# EIF3D – Eukaryotic translation initiation factor 3 subunit D, Canis lupus

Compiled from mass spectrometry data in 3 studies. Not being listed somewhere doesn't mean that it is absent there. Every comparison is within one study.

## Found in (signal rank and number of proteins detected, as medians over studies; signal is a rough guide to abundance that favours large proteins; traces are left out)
  mammary tumor	no. 610 of 2000 (1 study)
  MDCK cells (Canis lupus familiaris with Influenza A virus)	no. 550 of 1300 (1 study)
  endothelial colony-forming cells	no. 1300 of 7200 (1 study)
  SI-6 cells (Canis lupus familiaris with Influenza A virus)	no. 600 of 1300 (1 study)